# Arabidopsis thaliana Fatty acid amide hydrolase (FAAH)

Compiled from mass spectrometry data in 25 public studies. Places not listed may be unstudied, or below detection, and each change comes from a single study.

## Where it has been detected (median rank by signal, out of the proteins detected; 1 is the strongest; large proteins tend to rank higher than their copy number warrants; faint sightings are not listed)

* root | #1100 of 5700 (6 studies, 420 to 2200)
* cultured cells | #1800 of 5100 (2 studies, 1300 to 2200)
* cell suspension culture | #1700 of 4800 (1 study)
* leaf epidermis | #1800 of 3700 (1 study)
* leaf epidermis (Arabidopsis thaliana with Fusarium graminearum) | #1700 of 3600 (1 study)
* seed | #2700 of 7800 (1 study)
* shoot | #2200 of 5200 (4 studies, 720 to 2800)
* seedling | #2200 of 4800 (10 studies, middle half 1900 to 2800)
* whole plant | #2700 of 4800 (4 studies, 1700 to 3800)

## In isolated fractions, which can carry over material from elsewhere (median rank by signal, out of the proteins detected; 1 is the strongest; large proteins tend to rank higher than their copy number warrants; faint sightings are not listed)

* cultured cells, clathrin-coated vesicles | #800 of 3400 (1 study)

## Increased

* bpg2 mutant with heterozygous uS10c deletion vs wild type — 3-day-old Arabidopsis thaliana seedlings — 1.6× (n=3)
* var1-1 mutant vs wild type, under cold stress at 12 °C — whole Arabidopsis thaliana plants — 1.6× (n=3)